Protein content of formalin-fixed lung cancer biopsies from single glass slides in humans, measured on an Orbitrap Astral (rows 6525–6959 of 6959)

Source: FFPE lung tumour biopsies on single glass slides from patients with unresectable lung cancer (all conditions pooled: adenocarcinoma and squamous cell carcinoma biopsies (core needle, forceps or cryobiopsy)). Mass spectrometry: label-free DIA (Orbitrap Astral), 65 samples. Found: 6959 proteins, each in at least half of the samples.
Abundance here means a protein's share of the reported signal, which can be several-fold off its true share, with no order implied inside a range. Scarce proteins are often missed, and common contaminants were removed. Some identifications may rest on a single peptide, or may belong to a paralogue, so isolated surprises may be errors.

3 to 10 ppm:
ABLIM2 (Actin-binding LIM protein 2); ACAD11 (Acyl-CoA dehydrogenase family member 11); ACBD6 (Acyl-CoA-binding domain-containing protein 6); ACOT11 (Acyl-coenzyme A thioesterase 11); ACP6 (Lysophosphatidic acid phosphatase type 6); ADAP1 (Arf-GAP with dual PH domain-containing protein 1); ADGRG1 (Adhesion G-protein coupled receptor G1); ADPRH (ADP-ribosylhydrolase ARH1); AFAP1L2 (Actin filament-associated protein 1-like 2); AMACR (Alpha-methylacyl-CoA racemase); ANAPC16 (Anaphase-promoting complex subunit 16); ANAPC4 (Anaphase-promoting complex subunit 4); ANKRD28 (Serine/threonine-protein phosphatase 6 regulatory ankyrin repeat subunit A); AP3M2 (AP-3 complex subunit mu-2); AP4E1 (AP-4 complex subunit epsilon-1).
AP5Z1 (AP-5 complex subunit zeta-1); APOBEC3C (DNA dC->dU-editing enzyme APOBEC-3C); APOM (Apolipoprotein M); ARID4A (AT-rich interactive domain-containing protein 4A); ARK2N (Protein ARK2N); ARL6 (ADP-ribosylation factor-like protein 6); ARNT (Aryl hydrocarbon receptor nuclear translocator); ARSD (Arylsulfatase D); ATG2A (Autophagy-related protein 2 homolog A); ATR (Serine/threonine-protein kinase ATR); AXL (Tyrosine-protein kinase receptor UFO); B4GALT4 (Beta-1,4-galactosyltransferase 4); BBX (HMG box transcription factor BBX); BCAR3 (Breast cancer anti-estrogen resistance protein 3); BCAS1 (Breast carcinoma-amplified sequence 1).
BCKDHB (2-oxoisovalerate dehydrogenase subunit beta, mitochondrial); BIRC2 (Baculoviral IAP repeat-containing protein 2); BLTP2 (Bridge-like lipid transfer protein family member 2); BTN3A1 (Butyrophilin subfamily 3 member A1); C15orf40 (UPF0235 protein C15orf40); C1GALT1C1 (C1GALT1-specific chaperone 1); C2orf69 (Mitochondrial protein C2orf69); CA4 (Carbonic anhydrase 4); CABIN1 (Calcineurin-binding protein cabin-1); CACTIN (Splicing factor Cactin); CALB2 (Calretinin); CARD11 (Caspase recruitment domain-containing protein 11); CARD6 (Caspase recruitment domain-containing protein 6); CASZ1 (Zinc finger protein castor homolog 1); CCDC32 (Coiled-coil domain-containing protein 32).
CCDC97 (Coiled-coil domain-containing protein 97); CD37 (Leukocyte antigen CD37); CDC123 (Translation initiation factor eIF2 assembly protein); CDC42BPG (Serine/threonine-protein kinase MRCK gamma); CDK2AP1 (Cyclin-dependent kinase 2-associated protein 1); CEP44 (Centrosomal protein of 44 kDa); CEP97 (Centrosomal protein of 97 kDa); CGNL1 (Cingulin-like protein 1); CGREF1 (Cell growth regulator with EF hand domain protein 1); CHAF1B (Chromatin assembly factor 1 subunit B); CHD3 (Chromodomain-helicase-DNA-binding protein 3); CNOT8 (CCR4-NOT transcription complex subunit 8); COL6A5 (Collagen alpha-5(VI) chain); COMMD3 (COMM domain-containing protein 3); COPRS (Coordinator of PRMT5 and differentiation stimulator).
COX7A1 (Cytochrome c oxidase subunit 7A1, mitochondrial); CPEB4 (Cytoplasmic polyadenylation element-binding protein 4); CPTP (Ceramide-1-phosphate transfer protein); CRADD (Death domain-containing protein CRADD); CRTC2 (CREB-regulated transcription coactivator 2); CTH (Cystathionine gamma-lyase); CTNNBIP1 (Beta-catenin-interacting protein 1); CWC25 (Pre-mRNA-splicing factor CWC25 homolog); CYB561 (Transmembrane ascorbate-dependent reductase CYB561); DAPK1 (Death-associated protein kinase 1); DAXX (Death domain-associated protein 6); DCAF5 (DDB1- and CUL4-associated factor 5); DCP1B (mRNA-decapping enzyme 1B); DENND1C (DENN domain-containing protein 1C); DENND2D (DENN domain-containing protein 2D).
DESI1 (Desumoylating isopeptidase 1); DHRSX (Polyprenol dehydrogenase); DHX40 (Probable ATP-dependent RNA helicase DHX40); DMXL1 (DmX-like protein 1); DNAH5 (Dynein axonemal heavy chain 5); DNAJB14 (DnaJ homolog subfamily B member 14); DNAJB9 (DnaJ homolog subfamily B member 9); DNMT3A (DNA (cytosine-5)-methyltransferase 3A); DNTTIP1 (Deoxynucleotidyltransferase terminal-interacting protein 1); DOK1 (Docking protein 1); DPY19L4 (Probable C-mannosyltransferase DPY19L4); DUSP11 (RNA/RNP complex-1-interacting phosphatase); EIF2AK3 (Eukaryotic translation initiation factor 2-alpha kinase 3); EIF4E2 (Eukaryotic translation initiation factor 4E type 2); ELP4 (Elongator complex protein 4).
EMC9 (ER membrane protein complex subunit 9); ERCC4 (DNA repair endonuclease XPF); ERI1 (3'-5' exoribonuclease 1); ETFRF1 (Electron transfer flavoprotein regulatory factor 1); EYA3 (Protein phosphatase EYA3); FAM76B (Protein FAM76B); FANCI (Fanconi anemia group I protein); FAT2 (Protocadherin Fat 2); FBXO4 (F-box only protein 4); FBXO45 (F-box/SPRY domain-containing protein 1); FGL1 (Fibrinogen-like protein 1); FHIT (Bis(5'-adenosyl)-triphosphatase); FKRP (Ribitol 5-phosphate transferase FKRP); FLCN (Folliculin); FRK (Tyrosine-protein kinase FRK).
FYN (Tyrosine-protein kinase Fyn); GAS6 (Growth arrest-specific protein 6); GFER (FAD-linked sulfhydryl oxidase ALR); GINS3 (DNA replication complex GINS protein PSF3); GMEB1 (Glucocorticoid modulatory element-binding protein 1); GMPR (GMP reductase 1); GORAB (RAB6-interacting golgin); GPAT4 (Glycerol-3-phosphate acyltransferase 4); GPR180 (Integral membrane protein GPR180); GPRC5C (G-protein coupled receptor family C group 5 member C); GPSM1 (G-protein-signaling modulator 1); GPSM3 (G-protein-signaling modulator 3); GSE1 (Genetic suppressor element 1); HAUS6 (HAUS augmin-like complex subunit 6); HEATR5A (HEAT repeat-containing protein 5A).
HEATR6 (HEAT repeat-containing protein 6); HECTD4 (Probable E3 ubiquitin-protein ligase HECTD4); HELLS (Lymphoid-specific helicase); HIRA (Protein HIRA); HMCES (Abasic site processing protein HMCES); HMG20B (SWI/SNF-related matrix-associated actin-dependent regulator of chromatin subfamily E member 1-related); HOMER1 (Homer protein homolog 1); HYCC1 (Hyccin); IFT52 (Intraflagellar transport protein 52 homolog); IGFBP6 (Insulin-like growth factor-binding protein 6); IGHV3OR15-7 (immunoglobulin heavy variable 3/OR15-7 (pseudogene)); IKZF3 (Zinc finger protein Aiolos); IL17RA (Interleukin-17 receptor A); ING3 (Inhibitor of growth protein 3); INPP1 (Inositol polyphosphate 1-phosphatase).
INTS8 (Integrator complex subunit 8); IP6K1 (Inositol hexakisphosphate kinase 1); IQGAP3 (Ras GTPase-activating-like protein IQGAP3); IREB2 (Iron-responsive element-binding protein 2); ISCA1 (Iron-sulfur cluster assembly 1 homolog, mitochondrial); ISOC2 (Isochorismatase domain-containing protein 2); ITPKC (Inositol-trisphosphate 3-kinase C); KANSL1 (KAT8 regulatory NSL complex subunit 1); KBTBD8 (Kelch repeat and BTB domain-containing protein 8); KDM1B (Lysine-specific histone demethylase 2); KDM4A (Lysine-specific demethylase 4A); KIAA0513 (Uncharacterized protein KIAA0513); KIF16B (Kinesin-like protein KIF16B); KIF20A (Kinesin-like protein KIF20A); KIF23 (Kinesin-like protein KIF23).
KIFAP3 (Kinesin-associated protein 3); KIFC1 (Kinesin-like protein KIFC1); KLF13 (Krueppel-like factor 13); LBH (Protein LBH); LDLR (Low-density lipoprotein receptor); LENG9 (Leukocyte receptor cluster member 9); LIN7B (Protein lin-7 homolog B); LPIN3 (Phosphatidate phosphatase LPIN3); LRRK2 (Leucine-rich repeat serine/threonine-protein kinase 2); LYRM2 (LYR motif-containing protein 2); MAB21L4 (Protein mab-21-like 4); MAD2L2 (Mitotic spindle assembly checkpoint protein MAD2B); MAFG (Transcription factor MafG); MAGI1 (Membrane-associated guanylate kinase, WW and PDZ domain-containing protein 1); MAP3K4 (Mitogen-activated protein kinase kinase kinase 4).
MAPKAP1 (Target of rapamycin complex 2 subunit MAPKAP1); MAPKBP1 (Mitogen-activated protein kinase-binding protein 1); MARS2 (Methionine--tRNA ligase, mitochondrial); MBLAC2 (Acyl-coenzyme A thioesterase MBLAC2); MBOAT1 (Membrane-bound glycerophospholipid O-acyltransferase 1); MCC (Colorectal mutant cancer protein); MCRS1 (Microspherule protein 1); METTL2B (tRNA N(3)-cytidine methyltransferase METTL2B); MGAM (Maltase-glucoamylase); MGAT4B (Alpha-1,3-mannosyl-glycoprotein 4-beta-N-acetylglucosaminyltransferase B); MICU2 (Calcium uptake protein 2, mitochondrial); MITD1 (MIT domain-containing protein 1); MPDZ (Multiple PDZ domain protein); MROH1 (Maestro heat-like repeat-containing protein family member 1); MRPL32 (Large ribosomal subunit protein bL32m).
MRPL35 (Large ribosomal subunit protein bL35m); MRTFA (Myocardin-related transcription factor A); MTCL1 (Microtubule cross-linking factor 1); MTCL2 (Microtubule cross-linking factor 2); MTHFR (Methylenetetrahydrofolate reductase (NADPH)); MTR (Methionine synthase); MUC16 (Mucin-16); MYO10 (Unconventional myosin-X); NAA30 (N-alpha-acetyltransferase 30); NBEAL1 (Neurobeachin-like protein 1); NCALD (Neurocalcin-delta); NCAPG (Condensin complex subunit 3); NCOA7 (Nuclear receptor coactivator 7); NDOR1 (NADPH-dependent diflavin oxidoreductase 1); NEDD9 (Enhancer of filamentation 1).
NEO1 (Neogenin); NEPRO (Nucleolus and neural progenitor protein); NEU2 (Sialidase-2); NFAT5 (Nuclear factor of activated T-cells 5); NFATC2IP (NFATC2-interacting protein); NHS (Actin remodeling regulator NHS); NMT2 (Glycylpeptide N-tetradecanoyltransferase 2); NOL3 (Nucleolar protein 3); NRDE2 (Nuclear exosome regulator NRDE2); NSMAF (Protein FAN); NSMCE4A (Non-structural maintenance of chromosomes element 4 homolog A); NSUN6 (tRNA (cytosine(72)-C(5))-methyltransferase NSUN6); NUDT1 (Oxidized purine nucleoside triphosphate hydrolase); NUF2 (Kinetochore protein Nuf2); NUP42 (Nucleoporin NUP42).
ODF2 (Outer dense fiber protein 2); OGFOD1 (Prolyl 3-hydroxylase OGFOD1); OSBPL5 (Oxysterol-binding protein-related protein 5); OSGEPL1 (tRNA N6-adenosine threonylcarbamoyltransferase, mitochondrial); PAN2 (PAN2-PAN3 deadenylation complex catalytic subunit PAN2); PARP16 (Protein mono-ADP-ribosyltransferase PARP16); PCDH7 (Protocadherin-7); PDE3A (cGMP-inhibited 3',5'-cyclic phosphodiesterase 3A); PDZD8 (PDZ domain-containing protein 8); PEX13 (Peroxisomal membrane protein PEX13); PHKA1 (Phosphorylase b kinase regulatory subunit alpha, skeletal muscle isoform); PIK3IP1 (Phosphoinositide-3-kinase-interacting protein 1); PKLR (Pyruvate kinase PKLR); PLAUR (Urokinase plasminogen activator surface receptor); PLCD3 (1-phosphatidylinositol 4,5-bisphosphate phosphodiesterase delta-3).
PLEKHG3 (Pleckstrin homology domain-containing family G member 3); PLEKHJ1 (Pleckstrin homology domain-containing family J member 1); PNISR (Arginine/serine-rich protein PNISR); POLG2 (DNA polymerase subunit gamma-2); POMGNT1 (Protein O-linked-mannose beta-1,2-N-acetylglucosaminyltransferase 1); PPCDC (Phosphopantothenoylcysteine decarboxylase); PPM1H (Protein phosphatase 1H); PPM1L (Protein phosphatase 1L); PRIM1 (DNA primase small subunit); PRKAR1B (cAMP-dependent protein kinase type I-beta regulatory subunit); PRPF40B (Pre-mRNA-processing factor 40 homolog B); PRSS23 (Serine protease 23); PTAR1 (Protein prenyltransferase alpha subunit repeat-containing protein 1); PTPRM (Receptor-type tyrosine-protein phosphatase mu); PXDC1 (PX domain-containing protein 1).
RAB11A (Ras-related protein Rab-11A); RAB3IL1 (Guanine nucleotide exchange factor for Rab-3A); RAB44 (Ras-related protein Rab-44); RBL2 (Retinoblastoma-like protein 2); RBP7 (Retinoid-binding protein 7); RC3H1 (Roquin-1); RCE1 (CAAX prenyl protease 2); RECQL5 (ATP-dependent DNA helicase Q5); RFK (Riboflavin kinase); RGS12 (Regulator of G-protein signaling 12); RGS14 (Regulator of G-protein signaling 14); RHPN2 (Rhophilin-2); RIOK1 (Serine/threonine-protein kinase RIO1); ROBO2 (Roundabout homolog 2); RP9 (Retinitis pigmentosa 9 protein).
RREB1 (Ras-responsive element-binding protein 1); RSBN1 (Lysine-specific demethylase 9); SCARB1 (Scavenger receptor class B member 1); SCYL3 (Protein-associating with the carboxyl-terminal domain of ezrin); SEMA3C (Semaphorin-3C); SEMA3F (Semaphorin-3F); SEMA4A (Semaphorin-4A); SENP2 (Sentrin-specific protease 2); SESTD1 (SEC14 domain and spectrin repeat-containing protein 1); SETD2 (Histone-lysine N-methyltransferase SETD2); SH3BP5L (SH3 domain-binding protein 5-like); SHANK3 (SH3 and multiple ankyrin repeat domains protein 3); SIRT1 (NAD-dependent protein deacetylase sirtuin-1); SIRT3 (NAD-dependent protein deacetylase sirtuin-3, mitochondrial); SIRT6 (NAD-dependent protein deacylase sirtuin-6).
SLC16A7 (Monocarboxylate transporter 2); SLC25A17 (Peroxisomal membrane protein PMP34); SLC8A1 (Sodium/calcium exchanger 1); SMAD4 (Mothers against decapentaplegic homolog 4); SMCR8 (Guanine nucleotide exchange protein SMCR8); SMG6 (Telomerase-binding protein EST1A); SMIM22 (Small integral membrane protein 22); SNAP47 (Synaptosomal-associated protein 47); SNED1 (Sushi, nidogen and EGF-like domain-containing protein 1); SNX14 (Sorting nexin-14); SP2 (Transcription factor Sp2); SPAG1 (Sperm-associated antigen 1); SPAG5 (Sperm-associated antigen 5); SPINK5 (Serine protease inhibitor Kazal-type 5); SPTY2D1 (Protein SPT2 homolog).
SRGAP1 (SLIT-ROBO Rho GTPase-activating protein 1); STARD5 (StAR-related lipid transfer protein 5); STK17B (Serine/threonine-protein kinase 17B); STXBP6 (Syntaxin-binding protein 6); SUSD6 (Sushi domain-containing protein 6); SYNJ2 (Synaptojanin-2); TARBP2 (RISC-loading complex subunit TARBP2); TASOR2 (Protein TASOR 2); TATDN3 (Deoxyribonuclease TATDN3); TDRD7 (Tudor domain-containing protein 7); TDRP (Testis development-related protein); TESC (Calcineurin B homologous protein 3); TGFB2 (Transforming growth factor beta-2 proprotein); TIMM17B (Mitochondrial import inner membrane translocase subunit Tim17-B); TIMM23 (Mitochondrial import inner membrane translocase subunit Tim23).
TLR3 (Toll-like receptor 3); TMEM120A (Transmembrane protein 120A); TMEM177 (Transmembrane protein 177); TMEM222 (Transmembrane protein 222); TMEM30B (Cell cycle control protein 50B); TMEM62 (Transmembrane protein 62); TNFAIP3 (Tumor necrosis factor alpha-induced protein 3); TNFRSF6B (Tumor necrosis factor receptor superfamily member 6B); TPRG1L (Tumor protein p63-regulated gene 1-like protein); TPST1 (Protein-tyrosine sulfotransferase 1); TRAF3IP1 (TRAF3-interacting protein 1); TRAF7 (E3 ubiquitin-protein ligase TRAF7); TRAM2 (Translocating chain-associated membrane protein 2); TRPS1 (Zinc finger transcription factor Trps1); TRUB2 (Pseudouridylate synthase TRUB2, mitochondrial).
TTC7A (Tetratricopeptide repeat protein 7A); TYW5 (tRNA wybutosine-synthesizing protein 5); UBAP1 (Ubiquitin-associated protein 1); UBE3B (Ubiquitin-protein ligase E3B); UBR3 (E3 ubiquitin-protein ligase UBR3); UBTD2 (Ubiquitin domain-containing protein 2); UROS (uroporphyrinogen III synthase); USP16 (Ubiquitin carboxyl-terminal hydrolase 16); USP32 (Ubiquitin carboxyl-terminal hydrolase 32); USP36 (Ubiquitin carboxyl-terminal hydrolase 36); UXS1 (UDP-glucuronic acid decarboxylase 1); VRK3 (Serine/threonine-protein kinase VRK3); WASHC2A (WASH complex subunit 2A); WDR35 (WD repeat-containing protein 35); WDR4 (tRNA (guanine-N(7)-)-methyltransferase non-catalytic subunit WDR4).
WDR41 (WD repeat-containing protein 41); WDR47 (WD repeat-containing protein 47); WDR54 (WD repeat-containing protein 54); WDR6 (tRNA (34-2'-O)-methyltransferase regulator WDR6); WDR83OS (PAT complex subunit Asterix); WDTC1 (WD and tetratricopeptide repeats protein 1); XPA (DNA repair protein complementing XP-A cells); XPO6 (Exportin-6); XPR1 (Solute carrier family 53 member 1); ZBTB11 (Zinc finger and BTB domain-containing protein 11); ZBTB7A (Zinc finger and BTB domain-containing protein 7A); ZBTB8OS (Protein archease); ZCCHC17 (Zinc finger CCHC domain-containing protein 17); ZEB2 (Zinc finger E-box-binding homeobox 2); ZFYVE21 (Zinc finger FYVE domain-containing protein 21).
ZKSCAN1 (Zinc finger protein with KRAB and SCAN domains 1); ZNF316 (Zinc finger protein 316); ZNF512B (Zinc finger protein 512B); ZNHIT6 (Box C/D snoRNA protein 1); ZSWIM8 (Zinc finger SWIM domain-containing protein 8).

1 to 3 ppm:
AFF4 (AF4/FMR2 family member 4); AJUBA (LIM domain-containing protein ajuba); ANAPC13 (Anaphase-promoting complex subunit 13); ANKRD50 (Ankyrin repeat domain-containing protein 50); ARFGEF3 (Brefeldin A-inhibited guanine nucleotide-exchange protein 3); ASXL2 (Putative Polycomb group protein ASXL2); AZI2 (5-azacytidine-induced protein 2); BLOC1S6 (Biogenesis of lysosome-related organelles complex 1 subunit 6); BRD7 (Bromodomain-containing protein 7); CAB39L (Calcium-binding protein 39-like); CALCRL (Calcitonin gene-related peptide type 1 receptor); CAMK1 (Calcium/calmodulin-dependent protein kinase type 1); CARD8 (Caspase recruitment domain-containing protein 8); CASS4 (Cas scaffolding protein family member 4); CCDC102A (Coiled-coil domain-containing protein 102A); CCDC126 (Coiled-coil domain-containing protein 126); CDK5RAP1 (Mitochondrial tRNA methylthiotransferase CDK5RAP1); CNOT6L (CCR4-NOT transcription complex subunit 6-like); COMTD1 (Catechol O-methyltransferase domain-containing protein 1); CRACR2A (EF-hand calcium-binding domain-containing protein 4B); CYP4X1 (Cytochrome P450 4X1); DCP2 (m7GpppN-mRNA hydrolase); DHPS (Deoxyhypusine synthase); DHRS13 (Dehydrogenase/reductase SDR family member 13); DHX33 (ATP-dependent RNA helicase DHX33); DLG5 (Disks large homolog 5); ECT2 (Protein ECT2); EEPD1 (Endonuclease/exonuclease/phosphatase family domain-containing protein 1); ERICH1 (Glutamate-rich protein 1).
EXOG (Nuclease EXOG, mitochondrial); FGD2 (FYVE, RhoGEF and PH domain-containing protein 2); FOXO3 (Forkhead box protein O3); HACE1 (E3 ubiquitin-protein ligase HACE1); HAUS1 (HAUS augmin-like complex subunit 1); HDAC5 (Histone deacetylase 5); HEXD (Hexosaminidase D); IFT43 (Intraflagellar transport protein 43 homolog); IFT57 (Intraflagellar transport protein 57 homolog); IGHV1-46 (Immunoglobulin heavy variable 1-46); IGKV2D-29 (Immunoglobulin kappa variable 2D-29); KIAA1191 (Putative monooxygenase p33MONOX); LRRC25 (Leucine-rich repeat-containing protein 25); LRRC8D (Volume-regulated anion channel subunit LRRC8D); MBIP (MAP3K12-binding inhibitory protein 1); MED25 (Mediator of RNA polymerase II transcription subunit 25); MINDY1 (Ubiquitin carboxyl-terminal hydrolase MINDY-1); MTURN (Maturin); NAF1 (H/ACA ribonucleoprotein complex non-core subunit NAF1); NEK4 (Serine/threonine-protein kinase Nek4); NUPR1 (Nuclear protein 1); ORC3 (Origin recognition complex subunit 3); PACS2 (Phosphofurin acidic cluster sorting protein 2); PAFAH2 (Platelet-activating factor acetylhydrolase 2, cytoplasmic); PATJ (InaD-like protein); PICK1 (PRKCA-binding protein); PLCB1 (1-phosphatidylinositol 4,5-bisphosphate phosphodiesterase beta-1); PLCB4 (1-phosphatidylinositol 4,5-bisphosphate phosphodiesterase beta-4); PLEKHG1 (Pleckstrin homology domain-containing family G member 1).
PLSCR4 (Phospholipid scramblase 4); POLRMT (DNA-directed RNA polymerase, mitochondrial); PPP1R3D (Protein phosphatase 1 regulatory subunit 3D); PPTC7 (Protein phosphatase PTC7 homolog); R3HCC1 (R3H and coiled-coil domain-containing protein 1); RFXAP (Regulatory factor X-associated protein); SLC39A14 (Metal cation symporter ZIP14); SMARCAD1 (SWI/SNF-related matrix-associated actin-dependent regulator of chromatin subfamily A containing DEAD/H box 1); SNX13 (Sorting nexin-13); SP1 (Transcription factor Sp1); SPRYD7 (SPRY domain-containing protein 7); STEEP1 (STING ER exit protein); TAF3 (Transcription initiation factor TFIID subunit 3); TEX2 (Testis-expressed protein 2); TGFBR2 (TGF-beta receptor type-2); THADA (tRNA (32-2'-O)-methyltransferase regulator THADA); TIMELESS (Protein timeless homolog); TPCN1 (Two pore channel protein 1); TPST2 (Protein-tyrosine sulfotransferase 2); TRMU (Mitochondrial tRNA-specific 2-thiouridylase 1); TUT4 (Terminal uridylyltransferase 4); TWSG1 (Twisted gastrulation protein homolog 1); TXNDC11 (Thioredoxin domain-containing protein 11); WWC3 (Protein WWC3); ZBTB33 (Transcriptional regulator Kaiso); ZFAND2B (AN1-type zinc finger protein 2B); ZNF652 (Zinc finger protein 652).